Canis lupus A-kinase anchoring protein 12 (AKAP12)

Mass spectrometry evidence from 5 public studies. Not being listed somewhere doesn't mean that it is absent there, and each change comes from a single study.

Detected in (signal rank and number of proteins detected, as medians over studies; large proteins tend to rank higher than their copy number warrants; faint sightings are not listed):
SI-6 cells (Canis lupus familiaris with Influenza A virus)	#110 of 1300 (1 study)
MDCK cells (Canis lupus familiaris with Influenza A virus)	#110 of 1300 (1 study)
endothelial colony-forming cells	#730 of 7200 (1 study)
mammary tumor	#1000 of 2000 (1 study)

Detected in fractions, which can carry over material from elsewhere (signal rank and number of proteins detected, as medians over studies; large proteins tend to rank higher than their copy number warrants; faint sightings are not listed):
MDCK cells, extracellular vesicles	#110 of 680 (2 studies, 31 to 190)